**TAA1 – L-tryptophan--pyruvate aminotransferase 1 in Arabidopsis thaliana**

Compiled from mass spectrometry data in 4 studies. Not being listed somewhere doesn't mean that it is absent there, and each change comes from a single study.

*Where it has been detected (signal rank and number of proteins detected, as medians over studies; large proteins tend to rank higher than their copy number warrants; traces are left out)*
  seedling [#3500 of 5800 (3 studies, 1800 to 4200)]

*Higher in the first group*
  Arabidopsis thaliana Col-0 plants | nitrogen starvation vs control with nitrogen | 2.2x (n=4)

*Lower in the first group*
  Arabidopsis thaliana plants | carbon starvation vs control with carbon, in atg5 knockout | 9x (n=4)